# dsdA, Probable D-serine dehydratase in Pseudomonas aeruginosa

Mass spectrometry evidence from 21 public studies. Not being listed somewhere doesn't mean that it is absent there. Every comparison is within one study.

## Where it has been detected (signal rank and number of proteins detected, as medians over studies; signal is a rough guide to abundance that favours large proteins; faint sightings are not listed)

• cultured cells (Pseudomonas aeruginosa with Pseudomonas phage WCHPA-P1)  no. 770 of 3400 (1 study)
• cultured cells (Pseudomonas aeruginosa with Pseudomonas phage phiKZ)  no. 1000 of 3000 (2 studies, 810 to 1300)
• cultured cells  no. 1100 of 2700 (18 studies, middle half 970 to 1500)

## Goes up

• Pseudomonas aeruginosa UCBPP-PA14 cells in MOPS minimal medium | nutrient-replete growth vs 48 h nitrogen starvation | 1.9-fold (n=4)
• Pseudomonas aeruginosa PA14 liquid cultures | 6 h vs 1 h of growth | 1.9-fold (n=4)